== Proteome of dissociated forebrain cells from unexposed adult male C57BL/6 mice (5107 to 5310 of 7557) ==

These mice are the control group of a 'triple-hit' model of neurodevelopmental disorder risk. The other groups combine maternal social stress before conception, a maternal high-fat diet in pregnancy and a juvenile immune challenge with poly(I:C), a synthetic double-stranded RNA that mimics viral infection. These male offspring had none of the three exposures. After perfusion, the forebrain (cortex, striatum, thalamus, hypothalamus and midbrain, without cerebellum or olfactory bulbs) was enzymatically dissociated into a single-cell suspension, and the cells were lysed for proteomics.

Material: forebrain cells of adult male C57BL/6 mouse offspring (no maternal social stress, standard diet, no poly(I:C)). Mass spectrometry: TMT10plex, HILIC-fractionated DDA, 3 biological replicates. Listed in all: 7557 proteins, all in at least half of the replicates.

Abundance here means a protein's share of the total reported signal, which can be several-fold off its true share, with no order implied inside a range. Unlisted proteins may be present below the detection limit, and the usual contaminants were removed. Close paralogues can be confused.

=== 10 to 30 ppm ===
Gene,Protein
Aars2,"Alanine--tRNA ligase, mitochondrial"
Abca5,Cholesterol transporter ABCA5
Abcc3,ATP-binding cassette sub-family C member 3
Acad12,"Acyl-Coenzyme A dehydrogenase family, member 12"
Acvrl1,Activin receptor type-1-like
Agfg2,Arf-GAP domain and FG repeat-containing protein 2
Agrn,Agrin
Akap10,"A-kinase anchor protein 10, mitochondrial"
Aktip,AKT-interacting protein
Alg12,"Dol-P-Man:Man(7)GlcNAc(2)-PP-Dol alpha-1,6-mannosyltransferase"
Ankh,Mineralization regulator ANKH
Ap5z1,AP-5 complex subunit zeta-1
Arhgef15,Rho guanine nucleotide exchange factor 15
Ark2n,Protein ARK2N
Arnt2,Aryl hydrocarbon receptor nuclear translocator 2
Atg4b,Cysteine protease ATG4B
B2m,Beta-2-microglobulin
Bet1l,BET1-like protein
Bltp3a,Bridge-like lipid transfer protein family member 3A
Bnip3,BCL2/adenovirus E1B 19 kDa protein-interacting protein 3
Bola3,BolA-like protein 3
Cacna1a,Voltage-dependent P/Q-type calcium channel subunit alpha-1A
Card19,Caspase recruitment domain-containing protein 19
Cars2,"Probable cysteine--tRNA ligase, mitochondrial"
Castor1,Cytosolic arginine sensor for mTORC1 subunit 1
Ccdc134,Coiled-coil domain-containing protein 134
Ccdc177,Coiled-coil domain-containing protein 177
Ccdc8,Coiled-coil domain-containing protein 8 homolog
Ccnk,Cyclin-K
Cd2bp2,CD2 antigen cytoplasmic tail-binding protein 2
Chlsn,Cholesin
Cluap1,Clusterin-associated protein 1
Cmtm4,CKLF-like MARVEL transmembrane domain-containing protein 4
Cntfr,Ciliary neurotrophic factor receptor subunit alpha
Commd4,COMM domain-containing protein 4
Coq8a,"Atypical kinase COQ8A, mitochondrial"
Creld2,Protein disulfide isomerase Creld2
Csf1r,Macrophage colony-stimulating factor 1 receptor
Dctn6,Dynactin subunit 6
Dmap1,DNA methyltransferase 1-associated protein 1
Dmwd,Dystrophia myotonica WD repeat-containing protein
Dnah6,"Dynein, axonemal, heavy chain 6"
Dnajc16,DnaJ homolog subfamily C member 16
Dock8,Dedicator of cytokinesis protein 8
Dop1a,Protein DOP1A
Dpy19l3,Protein C-mannosyl-transferase DPY19L3
Dusp15,Dual specificity protein phosphatase 15
Dut,Deoxyuridine 5'-triphosphate nucleotidohydrolase
Edc3,Enhancer of mRNA-decapping protein 3
Eef1akmt2,EEF1A lysine methyltransferase 2
Egfr,Epidermal growth factor receptor
Endog,"Endonuclease G, mitochondrial"
Ep400,E1A-binding protein p400
Erg,Transcriptional regulator ERG
Esf1,ESF1 homolog
Etnk1,Ethanolamine kinase 1
Exosc1,Exosome complex component CSL4
Fa2h,Fatty acid 2-hydroxylase
Fam131b,Protein FAM131B
Fam171a2,Protein FAM171A2
Fchsd2,F-BAR and double SH3 domains protein 2
Fggy,FGGY carbohydrate kinase domain-containing protein
Fibp,Acidic fibroblast growth factor intracellular-binding protein
Foxk2,Forkhead box protein K2
Fxn,"Frataxin, mitochondrial"
Grb10,Growth factor receptor-bound protein 10
Grm2,Metabotropic glutamate receptor 2
Guf1,"Translation factor Guf1, mitochondrial"
Hax1,HCLS1-associated protein X-1
Hdac4,Histone deacetylase 4
Heatr3,HEAT repeat-containing protein 3
Heatr6,HEAT repeat-containing protein 6
Hpx,Hemopexin
Htatip2,Protein HTATIP2
Hykk,Hydroxylysine kinase
Ift25,Intraflagellar transport protein 25 homolog
Ift52,Intraflagellar transport protein 52 homolog
Il18,Interleukin-18
Jagn1,Protein jagunal homolog 1
Jakmip1,Janus kinase and microtubule-interacting protein 1
Kiaa0319l,Dyslexia-associated protein KIAA0319-like protein
Kif1b,Kinesin-like protein KIF1B
Kl,Klotho
Kndc1,Kinase non-catalytic C-lobe domain-containing protein 1
Lgals3,Galectin-3
Lonp2,"Lon protease homolog 2, peroxisomal"
Lrrc1,Leucine-rich repeat-containing protein 1
Lrrc36,Leucine-rich repeat-containing protein 36
Lypla2,Acyl-protein thioesterase 2
Lysmd1,LysM and putative peptidoglycan-binding domain-containing protein 1
Mad2l1,Mitotic spindle assembly checkpoint protein MAD2A
Med14,Mediator of RNA polymerase II transcription subunit 14
Men1,Menin
Mib1,E3 ubiquitin-protein ligase MIB1
Micu2,"Calcium uptake protein 2, mitochondrial"
Mid1,E3 ubiquitin-protein ligase Midline-1
Mocs3,Adenylyltransferase and sulfurtransferase MOCS3
Morc2a,ATPase MORC2A
Morc3,MORC family CW-type zinc finger protein 3
Morf4l2,Mortality factor 4-like protein 2
Mrpl11,Large ribosomal subunit protein uL11m
Mrpl47,Large ribosomal subunit protein uL29m
Mrpl53,Large ribosomal subunit protein mL53
Mrpl9,Large ribosomal subunit protein bL9m
Mrps10,Small ribosomal subunit protein uS10m
Mrps24,Small ribosomal subunit protein uS3m
Mtatp8,ATP synthase F(0) complex subunit 8
Mtif3,"Translation initiation factor IF-3, mitochondrial"
Mto1,"5-taurinomethyluridine-[tRNA] synthase subunit MTO1, mitochondrial"
Mtss2,Protein MTSS 2
Napepld,N-acyl-phosphatidylethanolamine-hydrolyzing phospholipase D
Naprt,Nicotinate phosphoribosyltransferase
Ncoa3,Nuclear receptor coactivator 3
Nemp1,Nuclear envelope integral membrane protein 1
Nfxl1,"Nuclear transcription factor, X-box binding-like 1"
Noc2l,Nucleolar complex protein 2 homolog
Nr2f2/Nr2f1,COUP transcription factor 2
Nrf1,Nuclear respiratory factor 1
Nsun6,tRNA (cytosine(72)-C(5))-methyltransferase NSUN6
Ogfrl1,Opioid growth factor receptor-like protein 1
Oxld1,Oxidoreductase-like domain-containing protein 1
P2rx4,P2X purinoceptor 4
Pacrg,Parkin coregulated gene protein homolog
Parp14,Protein mono-ADP-ribosyltransferase PARP14
Pcdhgb6,Protocadherin gamma B6
Pde3a,"cGMP-inhibited 3',5'-cyclic phosphodiesterase 3A"
Pex1,Peroxisomal ATPase PEX1
Pggt1b,Geranylgeranyl transferase type-1 subunit beta
Phlpp1,PH domain leucine-rich repeat-containing protein phosphatase 1
Pi4kb,Phosphatidylinositol 4-kinase beta
Pik3ap1,Phosphoinositide 3-kinase adapter protein 1
Plaat3,Phospholipase A and acyltransferase 3
Plscr4,Phospholipid scramblase 4
Ppfibp2,Liprin-beta-2
Ppip5k2,Inositol hexakisphosphate and diphosphoinositol-pentakisphosphate kinase 2
Prmt3,Protein arginine N-methyltransferase 3
Prrc2b,Protein PRRC2B
Pter,N-acetyltaurine hydrolase
Ptpmt1,Phosphatidylglycerophosphatase and protein-tyrosine phosphatase 1
Pxk,PX domain-containing protein kinase-like protein
Pzp,Pregnancy zone protein
Rab15,Ras-related protein Rab-15
Rab3il1,Guanine nucleotide exchange factor for Rab-3A
Rab9b,Ras-related protein Rab-9B
Ramac,RNA guanine-N7 methyltransferase activating subunit
Rcbtb1,RCC1 and BTB domain-containing protein 1
Recql,ATP-dependent DNA helicase Q1
Rel,Proto-oncogene c-Rel
Retreg2,Reticulophagy regulator 2
Rexo4,RNA exonuclease 4
Rnaseh2a,Ribonuclease H2 subunit A
Rnf31,E3 ubiquitin-protein ligase RNF31
Rpf2,Ribosome production factor 2 homolog
Rrs1,Ribosome biogenesis regulatory protein homolog
Saal1,Protein SAAL1
Sash3,SAM and SH3 domain-containing protein 3
Selenon,Selenoprotein N
Serinc1,Serine incorporator 1
Serinc3,Serine incorporator 3
Setd2,Histone-lysine N-methyltransferase SETD2
Sgtb,Small glutamine-rich tetratricopeptide repeat-containing protein beta
Sh3pxd2b,SH3 and PX domain-containing protein 2B
Sigirr,Single Ig IL-1-related receptor
Slc25a27,Mitochondrial uncoupling protein 4
Slc2a13,Proton myo-inositol cotransporter
Slc5a3,Sodium/myo-inositol cotransporter
Snx14,Sorting nexin-14
Snx33,Sorting nexin-33
Spag1,Sperm-associated antigen 1
Spag16,Sperm-associated antigen 16 protein
St3gal4,"CMP-N-acetylneuraminate-beta-galactosamide-alpha-2,3-sialyltransferase 4"
Stambp,STAM-binding protein
Stard3nl,STARD3 N-terminal-like protein
Stat2,Signal transducer and activator of transcription 2
Stx17,Syntaxin-17
Stxbp4,Syntaxin-binding protein 4
Tapbpl,Tapasin-related protein
Tead1,Transcriptional enhancer factor TEF-1
Thap4,Peroxynitrite isomerase THAP4
Tmed3,Transmembrane emp24 domain-containing protein 3
Tmem119,Transmembrane protein 119
Tmem126a,Transmembrane protein 126A
Tmem143,Transmembrane protein 143
Tmem263,Transmembrane protein 263
Tnr,Tenascin-R
Tpd52l1,Tumor protein D53
Tram1,Translocating chain-associated membrane protein 1
Tubb6,Tubulin beta-6 chain
Ube2r2,Ubiquitin-conjugating enzyme E2 R2
Ube2z,Ubiquitin-conjugating enzyme E2 Z
Ubr7,Putative E3 ubiquitin-protein ligase UBR7
Usp48,Ubiquitin carboxyl-terminal hydrolase 48
Utp6,U3 small nucleolar RNA-associated protein 6 homolog
Vamp4,Vesicle-associated membrane protein 4
Vangl2,Vang-like protein 2
Vma22,Vacuolar ATPase assembly protein VMA22
Vps26c,Vacuolar protein sorting-associated protein 26C
Wdr6,tRNA (34-2'-O)-methyltransferase regulator WDR6
Xrcc4,DNA repair protein XRCC4
Zfyve26,Zinc finger FYVE domain-containing protein 26
Zhx1,Zinc fingers and homeoboxes protein 1
Zmym2,Zinc finger MYM-type protein 2
Znf148,Zinc finger protein 148
Znf318,Zinc finger protein 318